Pleurotus ostreatus mycelium grown under green light compared with darkness

Pleurotus ostreatus (strain LGAM 1123) mycelium was grown in submerged liquid culture for four days under green light or in darkness, and whole-cell proteomes were compared by data-independent LC-MS/MS. Green light is less commonly studied in fungi than blue or red, but some fungi carry opsin-type photoreceptors that absorb in this range.

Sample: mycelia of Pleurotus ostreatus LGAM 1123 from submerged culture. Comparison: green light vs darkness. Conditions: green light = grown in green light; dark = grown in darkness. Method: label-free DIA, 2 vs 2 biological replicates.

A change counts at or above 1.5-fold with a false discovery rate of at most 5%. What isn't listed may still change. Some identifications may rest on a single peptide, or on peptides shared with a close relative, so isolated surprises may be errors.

Of 3676 proteins tested, 3 were higher and none lower in “green light” than in “dark”.

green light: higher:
symbol	protein_name	factor	consistent_replicates
PLEOSDRAFT_53363	Amidohydro-rel domain-containing protein	3.2×	2/2
PLEOSDRAFT_161560	Pkinase_fungal domain-containing protein	3×	2/2
PLEOSDRAFT_1062286	Epimerase domain-containing protein	3×	2/2

Three proteins rise under green light, and all carry domain-level annotations: an amidohydrolase-related protein, a fungal-type protein kinase-domain protein and an epimerase-domain protein that also rises under white light. Their functions in this fungus are not characterized, so a link to a specific pathway cannot be drawn.